PSAT1 (Phosphoserine aminotransferase 1, chloroplastic) in Arabidopsis thaliana

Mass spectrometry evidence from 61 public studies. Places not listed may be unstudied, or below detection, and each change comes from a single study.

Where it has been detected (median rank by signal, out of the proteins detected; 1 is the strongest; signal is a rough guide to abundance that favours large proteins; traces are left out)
cell suspension culture	#270 of 4800 (1 study)
cultured cells	#230 of 3500 (3 studies, 120 to 300)
root	#280 of 4800 (7 studies, 160 to 710)
leaf epidermis (Arabidopsis thaliana with Fusarium graminearum)	#400 of 3600 (1 study)
leaf epidermis	#420 of 3700 (1 study)
mature pollen	#480 of 3700 (1 study)
seedling	#640 of 3800 (19 studies, middle half 500 to 980)
shoot	#810 of 4400 (5 studies, 150 to 1200)
whole plant	#910 of 4600 (5 studies, 200 to 2400)
leaf	#740 of 2700 (12 studies, middle half 560 to 1100)
seed	#1100 of 4600 (2 studies, 640 to 1500)
rosette	#1100 of 3800 (3 studies, 740 to 1300)
seedling (Arabidopsis thaliana with Actinacidiphila cocklensis)	#920 of 2400 (1 study)
seedling (Arabidopsis thaliana with Actinacidiphila bryophytorum)	#930 of 2400 (1 study)
embryo	#1100 of 1900 (1 study)
dry seed	#1800 of 2800 (1 study)

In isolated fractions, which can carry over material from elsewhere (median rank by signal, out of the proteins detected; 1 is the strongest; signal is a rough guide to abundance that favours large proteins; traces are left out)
leaf, chloroplasts	#170 of 1400 (1 study)
cotyledon, soluble fraction	#230 of 1800 (1 study)
cell suspension culture, soluble fraction	#450 of 6000 (1 study)
hypocotyl, cytosol	#350 of 2900 (1 study)
seed, polysomes	#1100 of 5300 (1 study)

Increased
combined high light and chilling stress (72 h) vs control conditions, in Col-0 [rosette leaves of Arabidopsis thaliana Col-0 plants]: 1.6× (n=3)
G. diazotrophicus PAL5 volatiles (21 days) vs no volatiles [roots of Arabidopsis thaliana seedlings]: 1.7× (n=3)
150 mM NaCl for 2 days vs untreated, in Col-0 [seedlings of Arabidopsis thaliana Col-0]: 1.6× (n=3)
carbon starvation vs control with carbon [Arabidopsis thaliana Col-0 plants]: 1.6× (n=4)

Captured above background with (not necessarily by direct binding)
Turbo-FMT pull-down vs Turbo-YFP pull-down [streptavidin pull-downs of biotinylated proteins from Arabidopsis thaliana seedlings]: 3.9× (n=2)